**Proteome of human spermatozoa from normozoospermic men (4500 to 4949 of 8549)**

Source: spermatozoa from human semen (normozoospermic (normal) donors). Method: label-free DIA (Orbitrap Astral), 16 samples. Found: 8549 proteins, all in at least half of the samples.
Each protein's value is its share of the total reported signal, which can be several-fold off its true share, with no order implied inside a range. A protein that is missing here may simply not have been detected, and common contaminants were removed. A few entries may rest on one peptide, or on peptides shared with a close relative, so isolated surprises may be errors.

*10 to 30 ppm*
ABI2
ACAP2
ACIN1
ACOX3
ACSF2
ADAD2
ADCY10
ADD3
AFMID
AIM2
ALDH3B1
ALG14
ANGEL1
ANKRD53
ANO5
ANP32A
APLP2
APOBEC3C
ARFRP1
ARHGAP27
ARHGEF5
ARL2BP
ARL5A
ARL5B
ARL6
ARMC10
ATP11C
ATP6V0C
BAG1
BBS4
BCCIP
BCL2L14
BMP1
BOLL
BRAP
BTBD6
BTBD9
C12orf57
C12orf60
C16orf95
C17orf50
C1orf50
C1RL
C22orf42
C2CD3
C2orf69
C3orf20
C4orf17
CAGE1
CAPRIN1
CCDC121
CCDC157
CCDC175
CCDC187
CCDC61
CCNA2
CCNYL1B/CCNYL3
CD151
CD36
CD82
CDAN1
CDC37L1
CENPE
CEP57
CERS4
CFAP141
CFAP221
CFAP92
CHIC2
CHM
CHST14
CLIC3
CLINT1
CLN8
CLPX
CLUL1
CNN2
CNNM3
CNOT7
COMMD5
COMMD8
COMP
CP
CPSF2
CRB3
CRIP2
CRPPA
CST8
CSTF2T
CTU2
CYB561D2
CYFIP2
CYP51A1
DCAF11
DEFB112
DENND10
DENND5A
DEPTOR
DGKE
DHRS13
DIP2C
DIS3L2
DLG5
DMAC1
DNAH14
DNAH9
DNM3
DOP1A
DPH1
DPYS
DUOXA1
ELAVL1
ELOA
ELP4
EMC3
EMC4
ENTPD5
EPHA6
EPM2AIP1
EPS8L1
ESYT2
F11R
FAM120B
FAM234A
FAM8A1
FAM98B
FAT1
FBLN1
FBXL18
FBXO21
FDFT1
FDX1
FGA
FGGY
FIG4
FN3K
FOLR1
FTH1P19
GCC1
GCFC2
GDF15
GDF9
GEMIN5
GIMAP1
GMFB
GNPTG
GOLGA6A
GOLGA6C
GOLGA6L24
GOLGA6L26/GOLGA6L1
GOLGA7
GOLGA8R
GOLPH3L
GTPBP2
H2BK1
HDGFL1
HEATR4
HECTD1
HHIPL2
HLA-B
HNRNPA0
HNRNPR
HP
HP1BP3
HS6ST1
HSPB8
HUS1
ICE1
IDNK
IFT20
IGHG2
IGLC2/IGLC3
IL13RA2
INPP5B
IRF9
IRS2
ITGAM
ITIH5
ITPR1
ITPR2
ITPR3
JAKMIP3
KBTBD11
KCTD21
KCTD3
KEAP1
KHDC1
KHSRP
KIF11
KIF1C
KL
KYAT3
KYNU
LAMTOR1
LARP1
LATS1
LIAT1
LIN9
LKAAEAR1
LMF1
LMLN
LMO7
LONP2
LRPAP1
LTC4S
LUM
LYRM7
LZIC
MAN1A2
MAN1C1
MARCHF11
MARK2
MARK3
MAST3
MCAT
MCEMP1
MDM1
MFSD10
MGAT1
MIOS
MIPEP
MIS18BP1
MKRN1
MON1B
MRPS27
MRRF
MSN
MTAP
MTRF1
MX1
MYH7
MYL4
MYO10
MYO1G
NAA40
NAA80
NAAA
NAGLU
NBEAL1
NBR1
NCEH1
NCKIPSD
NDUFA7
NECTIN2
NEDD4
NELFB
NEMP1
NFKB2
NFXL1
NID1
NISCH
NKIRAS1
NKIRAS2
NOP58
NRCAM
NRM
NTN3
NUDT1
NUP153
OAS3
OGT
OSBPL1A
OXR1
P0DOX6 (Immunoglobulin mu heavy chain)
P0DOX7 (Immunoglobulin kappa light chain)
PAQR9
PARD6B
PARP1
PARVA
PATE4
PCBD2
PCDHGB6
PCYOX1L
PEX10
PFDN4
PFN4
PGAP6
PHYHD1
PI4K2B
PIAS1
PIGK
PIH1D2
PIK3R1
PIK3R4
PIN1
PIP4K2A
PIP5K1C
PKN1
PLAAT5
PLEKHF1
PLSCR4
PLTP
PNKD
PNMA6E
POGLUT1
POLR1C
POLR2E
PON2
PPFIA4
PPP1R12A
PPP1R1B
PPP1R2
PPP1R2C
PPP1R3G
PPP2R2B
PPP4R4
PPT1
PREPL
PRKAG2
PRMT3
PRUNE2
PRXL2B
PTBP2
PTPN9
PURB
QTRT1
RAB11FIP1
RABGEF1
RABL2B
RACGAP1
RANBP9
RAP2B
RBM12B
RBM47
RBM8A
RIPOR1
RMND5A
RMND5B
RNASE1
RTKN
RTL8A
RTN2
RWDD2A
SCYL2
SDSL
SELENOF
SELENOV
SETD9
SHROOM1
SIM2
SLC25A52
SLC27A1
SLC28A3
SLC35F6
SLC4A4
SLC5A4
SLIT3
SMC4
SMIM12
SMIM14
SNRPD3
SNRPE
SNRPGP15/SNRPG
SNX17
SNX27
SORBS3
SOS1
SPATA9
SPINT4
SPRYD3
SPTLC1
SRPX
SSB
SSRP1
ST6GALNAC1
STAC2
STARD3NL
STAT2
STPG2
STX18
STX19
STX3
STX4
STXBP3
SULT2A1
SUMO1
SUPT16H
SYK
SYNRG
SYTL4
TAB1
TAMM41
TANGO2
TAP2
TATDN1
TBC1D1
TBC1D10A
TBC1D8
TBCC
TCIRG1
TDRD7
TECPR1
TENT5C
TEX14
THADA
THY1
TIMD4
TIMM29
TMC5
TMEM102
TMEM128
TMEM14C
TMEM181
TMEM208
TMEM219
TMEM223
TMEM230
TMEM254
TMPRSS9
TOR1AIP2
TRAF3IP1
TRAF6
TRAPPC10
TRIM32
TRIM47
TRMT112
TRPM4
TRRAP
TSC22D4
TTI2
TTLL4
TUBGCP2
TUBGCP4
TVP23C/TVP23B
TWSG1
TXNDC8
UBAP1
UBE2J1
UBE2L6
UBE3B
UBLCP1
UBQLN3
UFSP2
USP19
UXS1
VAV3
VCX/VCX3B/VCX2/…
WDR13
WDR45
WDR87
WDR97
WDSUB1
XPO5
YBX1
YIF1B
YIPF3
ZC3H12A
ZNF185
ZNF536
ZNF622